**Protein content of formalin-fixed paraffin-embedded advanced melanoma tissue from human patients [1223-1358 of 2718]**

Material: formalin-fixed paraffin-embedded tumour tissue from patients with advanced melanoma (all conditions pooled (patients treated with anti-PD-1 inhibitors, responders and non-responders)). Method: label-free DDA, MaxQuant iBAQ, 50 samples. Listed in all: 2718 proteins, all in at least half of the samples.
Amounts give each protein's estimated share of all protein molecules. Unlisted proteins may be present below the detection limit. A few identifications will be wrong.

| gene | protein | share (ppm) | seen in |
| --- | --- | --- | --- |
| NDUFA4 | Cytochrome c oxidase subunit NDUFA4 | 37 | 34/50 |
| UGP2 | UTP--glucose-1-phosphate uridylyltransferase | 37 | 45/50 |
| C19orf25 | UPF0449 protein C19orf25 | 37 | 33/50 |
| PUF60 | Poly(U)-binding-splicing factor PUF60 | 37 | 45/50 |
| TMEM256 | Transmembrane protein 256 | 37 | 28/50 |
| IST1 | IST1 homolog | 37 | 37/50 |
| RNH1 | Ribonuclease inhibitor | 36 | 43/50 |
| RBFOX2/RBFOX1 | RNA binding protein fox-1 homolog 2 | 36 | 44/50 |
| STX4 | Syntaxin-4 | 36 | 41/50 |
| PICALM | Phosphatidylinositol-binding clathrin assembly protein | 36 | 45/50 |
| PLIN4 | Perilipin-4 | 36 | 43/50 |
| OCIAD1 | OCIA domain-containing protein 1 | 36 | 36/50 |
| COPE | Coatomer subunit epsilon | 36 | 45/50 |
| EHD1 | EH domain-containing protein 1 | 36 | 44/50 |
| PRPF19 | Pre-mRNA-processing factor 19 | 36 | 42/50 |
| SGSH | N-sulphoglucosamine sulphohydrolase | 36 | 49/50 |
| CAPNS1 | Calpain small subunit 1 | 36 | 27/50 |
| NUP35 | Nucleoporin NUP35 | 36 | 36/50 |
| CNN2 | Calponin-2 | 36 | 37/50 |
| PSMD14 | 26S proteasome non-ATPase regulatory subunit 14 | 36 | 43/50 |
| SLC25A5 | ADP/ATP translocase 2 | 36 | 48/50 |
| PEPD | Xaa-Pro dipeptidase | 36 | 45/50 |
| CPSF7 | Cleavage and polyadenylation specificity factor subunit 7 | 36 | 40/50 |
| PRCP | Lysosomal Pro-X carboxypeptidase | 36 | 48/50 |
| LYZ | Lysozyme C | 35 | 35/50 |
| EPRS1 | Bifunctional glutamate/proline--tRNA ligase | 35 | 47/50 |
| POLR1C | DNA-directed RNA polymerases I and III subunit RPAC1 | 35 | 42/50 |
| WASF2 | Actin-binding protein WASF2 | 35 | 44/50 |
| CZIB | CXXC motif containing zinc binding protein | 35 | 42/50 |
| ECM1 | Extracellular matrix protein 1 | 35 | 45/50 |
| ARL6IP5 | PRA1 family protein 3 | 35 | 32/50 |
| PPP1CA | Serine/threonine-protein phosphatase PP1-alpha catalytic subunit | 35 | 39/50 |
| EIF3B | Eukaryotic translation initiation factor 3 subunit B | 35 | 44/50 |
| ACP2 | Lysosomal acid phosphatase | 35 | 43/50 |
| SIRPA/SIRPB1 | Tyrosine-protein phosphatase non-receptor type substrate 1 | 35 | 41/50 |
| SEC13 | Protein SEC13 homolog | 35 | 36/50 |
| HGS | Hepatocyte growth factor-regulated tyrosine kinase substrate | 35 | 40/50 |
| PI4K2A | Phosphatidylinositol 4-kinase type 2-alpha | 35 | 39/50 |
| GDI1 | Rab GDP dissociation inhibitor alpha | 35 | 43/50 |
| GARS1 | Glycine--tRNA ligase | 35 | 44/50 |
| CTSC | Dipeptidyl peptidase 1 | 35 | 35/50 |
| FAM120A | Constitutive coactivator of PPAR-gamma-like protein 1 | 34 | 45/50 |
| PLPBP | Pyridoxal phosphate homeostasis protein | 34 | 40/50 |
| PAXX | Protein PAXX | 34 | 40/50 |
| PPL | Periplakin | 34 | 47/50 |
| XRN2 | 5'-3' exoribonuclease 2 | 34 | 46/50 |
| SF3B6 | Splicing factor 3B subunit 6 | 34 | 39/50 |
| UQCRQ | Cytochrome b-c1 complex subunit 8 | 34 | 34/50 |
| ADAR | Double-stranded RNA-specific adenosine deaminase | 34 | 48/50 |
| OTUB1 | Ubiquitin thioesterase OTUB1 | 34 | 42/50 |
| TWF2 | Twinfilin-2 | 34 | 47/50 |
| HMOX2 | Heme oxygenase 2 | 34 | 41/50 |
| ELN | Elastin | 34 | 30/50 |
| TGM2 | Protein-glutamine gamma-glutamyltransferase 2 | 34 | 43/50 |
| RAB27B | Ras-related protein Rab-27B | 34 | 30/50 |
| PGM3 | Phosphoacetylglucosamine mutase | 33 | 45/50 |
| FABP7 | Fatty acid-binding protein, brain | 33 | 30/50 |
| SPRY4 | Protein sprouty homolog 4 | 33 | 37/50 |
| PFN2 | Profilin-2 | 33 | 31/50 |
| RAB5B | Ras-related protein Rab-5B | 33 | 43/50 |
| RBP4 | Retinol-binding protein 4 | 33 | 35/50 |
| CELF2 | CUGBP Elav-like family member 2 | 33 | 42/50 |
| CEACAM8 | Cell adhesion molecule CEACAM8 | 33 | 32/50 |
| IGHV3-7/IGHV3-48/IGHV3-11/… | Immunoglobulin heavy variable 3-7 | 33 | 30/50 |
| NDRG2 | Protein NDRG2 | 33 | 45/50 |
| SLC25A13 | Electrogenic aspartate/glutamate antiporter SLC25A13, mitochondrial | 33 | 40/50 |
| RPS19BP1 | Active regulator of SIRT1 | 33 | 35/50 |
| DCTN1 | Dynactin subunit 1 | 33 | 48/50 |
| AKAP12 | A-kinase anchor protein 12 | 33 | 46/50 |
| SSR1 | Translocon-associated protein subunit alpha | 33 | 28/50 |
| MAN2B1 | Lysosomal alpha-mannosidase | 33 | 42/50 |
| RCC2 | Protein RCC2 | 32 | 41/50 |
| DDAH1 | N(G),N(G)-dimethylarginine dimethylaminohydrolase 1 | 32 | 40/50 |
| TARS1 | Threonine--tRNA ligase 1, cytoplasmic | 32 | 47/50 |
| HIBADH | 3-hydroxyisobutyrate dehydrogenase, mitochondrial | 32 | 36/50 |
| DCXR | L-xylulose reductase | 32 | 40/50 |
| GSTK1 | Glutathione S-transferase kappa 1 | 32 | 36/50 |
| ADI1 | Acireductone dioxygenase | 32 | 33/50 |
| METAP2 | Methionine aminopeptidase 2 | 32 | 41/50 |
| RBMXL1 | RNA binding motif protein, X-linked-like-1 | 32 | 43/50 |
| AHNAK2 | Protein AHNAK2 | 32 | 50/50 |
| HSPH1 | Heat shock protein 105 kDa | 32 | 48/50 |
| MRPL34 | Large ribosomal subunit protein bL34m | 32 | 31/50 |
| HAGH | Hydroxyacylglutathione hydrolase, mitochondrial | 32 | 40/50 |
| NID2 | Nidogen-2 | 32 | 47/50 |
| LTF | Lactotransferrin | 32 | 33/50 |
| SDHA | Succinate dehydrogenase [ubiquinone] flavoprotein subunit, mitochondrial | 32 | 45/50 |
| RAB27A | Ras-related protein Rab-27A | 32 | 42/50 |
| RAB13 | Ras-related protein Rab-13 | 32 | 37/50 |
| DSP | Desmoplakin | 31 | 47/50 |
| ACTL6A | Actin-like protein 6A | 31 | 47/50 |
| SRPRB | Signal recognition particle receptor subunit beta | 31 | 37/50 |
| C1S | Complement C1s subcomponent | 31 | 48/50 |
| ARFGAP2 | ADP-ribosylation factor GTPase-activating protein 2 | 31 | 47/50 |
| CNP | 2',3'-cyclic-nucleotide 3'-phosphodiesterase | 31 | 41/50 |
| CHID1 | Chitinase domain-containing protein 1 | 31 | 43/50 |
| PFAS | Phosphoribosylformylglycinamidine synthase | 31 | 48/50 |
| FBP1 | Fructose-1,6-bisphosphatase 1 | 31 | 37/50 |
| GUK1 | Guanylate kinase | 31 | 33/50 |
| STX8 | Syntaxin-8 | 31 | 41/50 |
| SMAP | Small acidic protein | 31 | 26/50 |
| YTHDF2 | YTH domain-containing family protein 2 | 31 | 37/50 |
| HLA-DPB1 | HLA class II histocompatibility antigen, DP beta 1 chain | 31 | 29/50 |
| EPDR1 | Mammalian ependymin-related protein 1 | 31 | 29/50 |
| PDCD10 | Programmed cell death protein 10 | 31 | 40/50 |
| MYDGF | Myeloid-derived growth factor | 31 | 34/50 |
| FKBP4 | Peptidyl-prolyl cis-trans isomerase FKBP4 | 31 | 41/50 |
| RBPMS | RNA-binding protein with multiple splicing | 31 | 42/50 |
| GBE1 | 1,4-alpha-glucan-branching enzyme | 31 | 49/50 |
| ADH1B/ADH1C | All-trans-retinol dehydrogenase [NAD(+)] ADH1B | 30 | 38/50 |
| SH3BP1/BARGIN | SH3 domain-binding protein 1 | 30 | 45/50 |
| AIFM1 | Apoptosis-inducing factor 1, mitochondrial | 30 | 45/50 |
| LRRFIP1 | Leucine-rich repeat flightless-interacting protein 1 | 30 | 41/50 |
| SWAP70 | Switch-associated protein 70 | 30 | 45/50 |
| AGFG1 | Arf-GAP domain and FG repeat-containing protein 1 | 30 | 38/50 |
| TMEM263 | Transmembrane protein 263 | 30 | 31/50 |
| SORBS3 | Vinexin | 30 | 47/50 |
| MYO1D | Unconventional myosin-Id | 30 | 49/50 |
| UBXN4 | UBX domain-containing protein 4 | 30 | 44/50 |
| TFRC | Transferrin receptor protein 1 | 30 | 47/50 |
| SH3KBP1 | SH3 domain-containing kinase-binding protein 1 | 30 | 45/50 |
| TES | Testin | 30 | 42/50 |
| PNN | Pinin | 30 | 41/50 |
| TIGAR | Fructose-2,6-bisphosphatase TIGAR | 30 | 41/50 |
| MLPH | Melanophilin | 30 | 36/50 |
| ARFGEF2 | Brefeldin A-inhibited guanine nucleotide-exchange protein 2 | 30 | 43/50 |
| SQSTM1 | Sequestosome-1 | 30 | 39/50 |
| ASPH | Aspartyl/asparaginyl beta-hydroxylase | 30 | 45/50 |
| HNRNPH2 | Heterogeneous nuclear ribonucleoprotein H2 | 29 | 38/50 |
| STRN4 | Striatin-4 | 29 | 43/50 |
| RAVER1 | Ribonucleoprotein PTB-binding 1 | 29 | 40/50 |
| FIP1L1 | Pre-mRNA 3'-end-processing factor FIP1 | 29 | 45/50 |
| SERPINB6 | Serpin B6 | 29 | 37/50 |
| GMFG | Glia maturation factor gamma | 29 | 34/50 |
| MTAP | S-methyl-5'-thioadenosine phosphorylase | 29 | 44/50 |
| ATP5IF1 | ATPase inhibitor, mitochondrial | 29 | 32/50 |